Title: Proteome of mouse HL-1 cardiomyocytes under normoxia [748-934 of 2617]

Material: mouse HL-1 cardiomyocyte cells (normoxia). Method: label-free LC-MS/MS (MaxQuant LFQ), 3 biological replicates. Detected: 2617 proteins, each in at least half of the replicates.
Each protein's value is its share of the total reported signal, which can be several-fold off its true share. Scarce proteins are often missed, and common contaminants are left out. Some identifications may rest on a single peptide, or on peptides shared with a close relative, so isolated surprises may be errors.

748. Ppp1r14b – Protein phosphatase 1 regulatory subunit 14B [Q62084] — 0.013%
749. Cast – Calpastatin [P51125] — 0.013%
750. Pck2 – Phosphoenolpyruvate carboxykinase [GTP], mitochondrial [Q8BH04] — 0.013%
751. Ap2a2 – AP-2 complex subunit alpha-2 [P17427] — 0.013%
752. Smc1a – Structural maintenance of chromosomes protein 1A [Q9CU62] — 0.013%
753. Mrpl12 – Large ribosomal subunit protein bL12m [Q9DB15] — 0.013%
754. Ctsd – Cathepsin D [P18242] — 0.013%
755. Ctsl – Procathepsin L [P06797] — 0.013%
756. Cox4i1 – Cytochrome c oxidase subunit 4 isoform 1, mitochondrial [P19783] — 0.013%
757. Ola1 – Obg-like ATPase 1 [Q9CZ30] — 0.013%
758. Atp5f1e – ATP synthase F(1) complex subunit epsilon, mitochondrial [P56382] — 0.013%
759. Hdac1/Hdac3 – Histone deacetylase 1 [O09106] — 0.013%
760. Pfas – Phosphoribosylformylglycinamidine synthase [Q5SUR0] — 0.013%
761. Pnp – Purine nucleoside phosphorylase [P23492] — 0.013%
762. Sf3a3 – Splicing factor 3A subunit 3 [Q9D554] — 0.013%
763. Acadm – Medium-chain specific acyl-CoA dehydrogenase, mitochondrial [P45952] — 0.012%
764. Pgls – 6-phosphogluconolactonase [Q9CQ60] — 0.012%
765. Hspa4 – Heat shock 70 kDa protein 4 [Q61316] — 0.012%
766. Gatm – Glycine amidinotransferase, mitochondrial [Q9D964] — 0.012%
767. Jpt2 – Jupiter microtubule associated homolog 2 [Q6PGH2] — 0.012%
768. Ube2l3 – Ubiquitin-conjugating enzyme E2 L3 [P68037] — 0.012%
769. Mvp – Major vault protein [Q9EQK5] — 0.012%
770. Psmd12 – 26S proteasome non-ATPase regulatory subunit 12 [Q9D8W5] — 0.012%
771. Gmps – GMP synthase [glutamine-hydrolyzing] [Q3THK7] — 0.012%
772. Palld – Palladin [Q9ET54] — 0.012%
773. Tnks1bp1 – 182 kDa tankyrase-1-binding protein [P58871] — 0.012%
774. Plin2 – Perilipin-2 [P43883] — 0.012%
775. Gtf3c1 – General transcription factor III C 1 [A0A0U1RNK8] — 0.012%
776. Cat – Catalase [P24270] — 0.012%
777. 305264 — 0.012%
778. H2ac20/Hist2h2aa1 – Histone H2A type 2-C [Q64523] — 0.012%
779. Apol9a – Apol9a protein [Q8VDU3] — 0.012%
780. Eea1 – Early endosome antigen 1 [Q8BL66] — 0.012%
781. Pitpna – Phosphatidylinositol transfer protein alpha isoform [P53810] — 0.012%
782. Ssrp1 – FACT complex subunit SSRP1 [Q08943] — 0.012%
783. Ppp2r2a/Ppp2r2d/Ppp2r2b/… – Serine/threonine-protein phosphatase 2A 55 kDa regulatory subunit B alpha isoform [Q6P1F6] — 0.012%
784. Lman1 – Protein ERGIC-53 [Q9D0F3] — 0.012%
785. Srrt – Serrate RNA effector molecule homolog [Q99MR6] — 0.012%
786. Cars1 – Cysteine--tRNA ligase, cytoplasmic [Q9ER72] — 0.012%
787. Rbm25 – RNA-binding protein 25 [B2RY56] — 0.012%
788. Acat1 – Acetyl-CoA acetyltransferase, mitochondrial [Q8QZT1] — 0.012%
789. Myo9b/Myo9a – Unconventional myosin-IXb [Q9QY06] — 0.012%
790. Gps1 – COP9 signalosome complex subunit 1 [Q99LD4] — 0.012%
791. Srm – Spermidine synthase [Q64674] — 0.012%
792. Dek – Protein DEK [Q7TNV0] — 0.012%
793. Ppm1g – Protein phosphatase 1G [Q61074] — 0.012%
794. Grpel1 – GrpE protein homolog 1, mitochondrial [Q99LP6] — 0.012%
795. Copb1 – Coatomer subunit beta [Q9JIF7] — 0.012%
796. Isg15 – Ubiquitin-like protein ISG15 [Q64339] — 0.012%
797. Snrnp200 – U5 small nuclear ribonucleoprotein 200 kDa helicase [Q6P4T2] — 0.012%
798. Papss1/Papss2 – Bifunctional 3'-phosphoadenosine 5'-phosphosulfate synthase 1 [Q60967] — 0.012%
799. Nampt – Nicotinamide phosphoribosyltransferase [Q99KQ4] — 0.011%
800. Vapa – Vesicle-associated membrane protein-associated protein A [Q9WV55] — 0.011%
801. Hsd17b4 – Peroxisomal multifunctional enzyme type 2 [P51660] — 0.011%
802. Cyp4f16 – Cytochrome P450 CYP4F16 [Q99N17] — 0.011%
803. Txndc12 – Thioredoxin domain-containing protein 12 [Q9CQU0] — 0.011%
804. Ubap2l – Ubiquitin-associated protein 2-like [Q80X50] — 0.011%
805. Ube2m – NEDD8-conjugating enzyme Ubc12 [P61082] — 0.011%
806. Pfdn1 – Prefoldin subunit 1 [Q9CWM4] — 0.011%
807. Cmpk1 – UMP-CMP kinase [Q9DBP5] — 0.011%
808. Sqstm1 – Sequestosome-1 [Q64337] — 0.011%
809. Gdi1 – Rab GDP dissociation inhibitor alpha [P50396] — 0.011%
810. Dync1i2/Dync1i1 – Cytoplasmic dynein 1 intermediate chain 2 [O88487] — 0.011%
811. Mapk1 – Mitogen-activated protein kinase 1 [P63085] — 0.011%
812. Glod4 – Glyoxalase domain-containing protein 4 [Q9CPV4] — 0.011%
813. Rrm2 – Ribonucleoside-diphosphate reductase subunit M2 [P11157] — 0.011%
814. Tbl2 – Transducin beta-like protein 2 [Q9R099] — 0.011%
815. Carhsp1 – Calcium-regulated heat stable protein 1 [Q9CR86] — 0.011%
816. Eif3e – Eukaryotic translation initiation factor 3 subunit E [P60229] — 0.011%
817. B2m – Beta-2-microglobulin [P01887] — 0.011%
818. Pml – Protein PML [Q60953] — 0.011%
819. Arf4 – ADP-ribosylation factor 4 [P61750] — 0.011%
820. Ugp2 – UTP--glucose-1-phosphate uridylyltransferase [Q91ZJ5] — 0.011%
821. Lamb1 – Laminin subunit beta-1 [P02469] — 0.011%
822. Anxa11 – Annexin A11 [P97384] — 0.011%
823. Bclaf1 – Bcl-2-associated transcription factor 1 [Q8K019] — 0.011%
824. Eif5a2 – Eukaryotic translation initiation factor 5A-2 [Q8BGY2] — 0.011%
825. Pop1 – Processing of precursor 1, ribonuclease P/MRP family, (S. cerevisiae) [Q9D4G5] — 0.011%
826. Tmod3/Tmod2/Tmod1 – Tropomodulin-3 [Q9JHJ0] — 0.011%
827. Echs1 – Enoyl-CoA hydratase, mitochondrial [Q8BH95] — 0.011%
828. Preb – Guanine nucleotide-exchange factor SEC12 [Q9WUQ2] — 0.011%
829. Nbas – Neuroblastoma amplified sequence [E9Q411] — 0.011%
830. Fhl2 – Four and a half LIM domains protein 2 [O70433] — 0.011%
831. Aprt – Adenine phosphoribosyltransferase [P08030] — 0.011%
832. Lamp2 – Lysosome-associated membrane glycoprotein 2 [P17047] — 0.011%
833. Eif3g – Eukaryotic translation initiation factor 3 subunit G [Q9Z1D1] — 0.01%
834. Pfdn2 – Prefoldin subunit 2 [O70591] — 0.01%
835. Xpo1 – Exportin-1 [Q6P5F9] — 0.01%
836. Jpt1 – Jupiter microtubule associated homolog 1 [P97825] — 0.01%
837. Napa/Napb – Alpha-soluble NSF attachment protein [Q9DB05] — 0.01%
838. Lims1/Lims2 – LIM and senescent cell antigen-like-containing domain protein 1 [Q99JW4] — 0.01%
839. Safb/Safb2 – Scaffold attachment factor B1 [D3YXK2] — 0.01%
840. Snrpd1 – Small nuclear ribonucleoprotein Sm D1 [P62315] — 0.01%
841. Eif2a – Eukaryotic translation initiation factor 2A [Q8BJW6] — 0.01%
842. Cox6b1 – Cytochrome c oxidase subunit 6B1 [P56391] — 0.01%
843. Api5 – Apoptosis inhibitor 5 [O35841] — 0.01%
844. Nutf2 – Nuclear transport factor 2 [P61971] — 0.01%
845. C1qbp – Complement component 1 Q subcomponent-binding protein, mitochondrial [O35658] — 0.01%
846. Arpc1b – Actin-related protein 2/3 complex subunit 1B [Q9WV32] — 0.01%
847. Ifi204/Ifi205a/Ifi214/… – Interferon-activable protein 204 [P0DOV2] — 0.01%
848. Rpl22l1 – Ribosomal protein eL22-like 1 [Q9D7S7] — 0.01%
849. Abce1 – ATP-binding cassette sub-family E member 1 [P61222] — 0.01%
850. Lonp1 – Lon protease homolog, mitochondrial [Q8CGK3] — 0.01%
851. Hars1 – Histidine--tRNA ligase, cytoplasmic [Q61035] — 0.01%
852. Psmd5 – 26S proteasome non-ATPase regulatory subunit 5 [Q8BJY1] — 0.01%
853. Tmed10 – Transmembrane emp24 domain-containing protein 10 [Q9D1D4] — 0.01%
854. Dynlrb1 – Dynein light chain roadblock-type 1 [P62627] — 0.01%
855. Ddx6 – Probable ATP-dependent RNA helicase DDX6 [P54823] — 0.01%
856. Nucb1 – Nucleobindin-1 [Q02819] — 0.01%
857. Hm13 – Signal peptide peptidase [Q9D8V0] — 0.01%
858. FAM120A/Fam120c – Constitutive coactivator of PPAR-gamma-like protein 1 [Q6A0A9] — 0.01%
859. Clic1 – Chloride intracellular channel protein 1 [Q9Z1Q5] — 0.01%
860. Ctnnb1 – Catenin beta-1 [Q02248] — 0.01%
861. Gnai2/Gnai1 – Guanine nucleotide-binding protein G(i) subunit alpha-2 [P08752] — 0.0099%
862. Arf1/Arf3 – ADP-ribosylation factor 1 [P84078] — 0.0099%
863. Dync1li1 – Cytoplasmic dynein 1 light intermediate chain 1 [Q8R1Q8] — 0.0099%
864. Sec23a – Protein transport protein Sec23A [Q01405] — 0.0099%
865. Snrpa1 – U2 small nuclear ribonucleoprotein A' [P57784] — 0.0099%
866. Nudt21 – Cleavage and polyadenylation specificity factor subunit 5 [Q9CQF3] — 0.0099%
867. Tmem43 – Transmembrane protein 43 [Q9DBS1] — 0.0099%
868. Sh3bgrl3 – SH3 domain-binding glutamic acid-rich-like protein 3 [Q91VW3] — 0.0098%
869. Pdcd6ip – Programmed cell death 6-interacting protein [Q9WU78] — 0.0098%
870. Ubqln1 – Ubiquilin-1 [Q8R317] — 0.0098%
871. Slc3a2 – Amino acid transporter heavy chain SLC3A2 [P10852] — 0.0097%
872. Bax – Apoptosis regulator BAX [Q07813] — 0.0097%
873. Bzw1 – eIF5-mimic protein 2 [Q9CQC6] — 0.0097%
874. Slc39a10 – Zinc transporter ZIP10 [Q6P5F6] — 0.0097%, detected in 2 of 3
875. Cpsf6 – Cleavage and polyadenylation specificity factor subunit 6 [Q6NVF9] — 0.0097%
876. Lgals9 – Galectin-9 [O08573] — 0.0097%
877. Tcerg1/Tcerg1l – Transcription elongation regulator 1 [Q8CGF7] — 0.0096%
878. H1-3 – Histone H1.3 [P43277] — 0.0096%
879. Cox5a – Cytochrome c oxidase subunit 5A, mitochondrial [P12787] — 0.0096%
880. Map1a – Microtubule-associated protein 1A [Q9QYR6] — 0.0096%
881. Prps1 – Ribose-phosphate pyrophosphokinase 1 [Q9D7G0] — 0.0095%
882. Rab2a – Ras-related protein Rab-2A [P53994] — 0.0095%
883. Cdo1 – Cysteine dioxygenase type 1 [P60334] — 0.0094%
884. Fryl – FRY like transcription coactivator [F8VQ05] — 0.0094%
885. Bptf – Bromodomain PHD finger transcription factor [E9Q6A7] — 0.0094%
886. Dctn6 – Dynactin subunit 6 [Q9WUB4] — 0.0094%
887. Pfkp – ATP-dependent 6-phosphofructokinase, platelet type [Q9WUA3] — 0.0094%
888. Nap1l4 – Nucleosome assembly protein 1-like 4 [Q78ZA7] — 0.0094%
889. Metap2 – Methionine aminopeptidase 2 [O08663] — 0.0094%
890. Sub1 – Activated RNA polymerase II transcriptional coactivator p15 [P11031] — 0.0094%
891. Purb – Transcriptional regulator protein Pur-beta [O35295] — 0.0094%
892. Tubb2a – Tubulin beta-2A chain [Q7TMM9] — 0.0094%
893. G3bp2 – Ras GTPase-activating protein-binding protein 2 [P97379] — 0.0094%
894. Cyb5b – Cytochrome b5 type B [Q9CQX2] — 0.0094%
895. Crip1 – Cysteine-rich protein 1 [P63254] — 0.0093%
896. Mydgf – Myeloid-derived growth factor [Q9CPT4] — 0.0093%
897. Bop1 – Ribosome biogenesis protein BOP1 [P97452] — 0.0093%
898. Acin1 – Apoptotic chromatin condensation inducer in the nucleus [Q9JIX8] — 0.0093%
899. Nup93 – Nuclear pore complex protein Nup93 [Q8BJ71] — 0.0093%
900. Mtrf1 – Peptide chain release factor 1, mitochondrial [Q8K126] — 0.0093%, detected in 2 of 3
901. Psmd8 – 26S proteasome non-ATPase regulatory subunit 8 [Q9CX56] — 0.0093%
902. Adsl – Adenylosuccinate lyase [P54822] — 0.0093%
903. Me2/Me3 – NAD-dependent malic enzyme, mitochondrial [Q99KE1] — 0.0092%
904. Actbl2 – Beta-actin-like protein 2 [Q8BFZ3] — 0.0092%
905. Snrpc – U1 small nuclear ribonucleoprotein C [Q62241] — 0.009%
906. Zranb2 – Zinc finger Ran-binding domain-containing protein 2 [Q9R020] — 0.009%
907. Supt5h – Transcription elongation factor SPT5 [O55201] — 0.009%
908. Slk – STE20-like serine/threonine-protein kinase [O54988] — 0.009%
909. Naa12 – N-terminal amino-acid N(alpha)-acetyltransferase NatA [Q9CQX6] — 0.0089%
910. Aldh18a1 – Delta-1-pyrroline-5-carboxylate synthase [Q9Z110] — 0.0089%
911. Lmnb2 – Lamin-B2 [P21619] — 0.0089%
912. Ehd4 – EH domain-containing protein 4 [Q9EQP2] — 0.0088%
913. Son – Protein SON [Q9QX47] — 0.0088%
914. Cpne1 – Copine-1 [Q8C166] — 0.0088%
915. Hnrnpc – Heterogeneous nuclear ribonucleoprotein C [A0A2I3BRM6] — 0.0087%
916. Med20 – Mediator of RNA polymerase II transcription subunit 20 [Q9R0X0] — 0.0087%
917. Eif5b – Eukaryotic translation initiation factor 5B [Q05D44] — 0.0086%
918. Psme3 – Proteasome activator complex subunit 3 [P61290] — 0.0086%
919. Rnps1 – RNA-binding protein with serine-rich domain 1 [Q99M28] — 0.0086%
920. Nsun2 – RNA cytosine C(5)-methyltransferase NSUN2 [Q1HFZ0] — 0.0086%
921. Hspa1b/Hspa1a – Heat shock 70 kDa protein 1B [P17879] — 0.0086%
922. Ube2z – Ubiquitin-conjugating enzyme E2 Z [Q3UE37] — 0.0086%
923. Gcn1 – Stalled ribosome sensor GCN1 [E9PVA8] — 0.0085%
924. Myg1 – MYG1 exonuclease [Q9JK81] — 0.0085%
925. Flii – Protein flightless-1 homolog [Q9JJ28] — 0.0085%
926. Cisd1 – CDGSH iron-sulfur domain-containing protein 1 [Q91WS0] — 0.0084%
927. Mcts1/Mcts2 – Malignant T-cell-amplified sequence 1 [Q9DB27] — 0.0084%, detected in 2 of 3
928. Copz1 – Coatomer subunit zeta-1 [P61924] — 0.0084%
929. Ehd2 – EH domain-containing protein 2 [Q8BH64] — 0.0084%
930. Ppp1r18 – Phostensin [Q8BQ30] — 0.0083%
931. Luc7l2 – Putative RNA-binding protein Luc7-like 2 [Q7TNC4] — 0.0083%
932. Chordc1 – Cysteine and histidine-rich domain-containing protein 1 [Q9D1P4] — 0.0083%
933. Sf1 – Splicing factor 1 [Q64213] — 0.0083%
934. Rab5c – Ras-related protein Rab-5C [P35278] — 0.0083%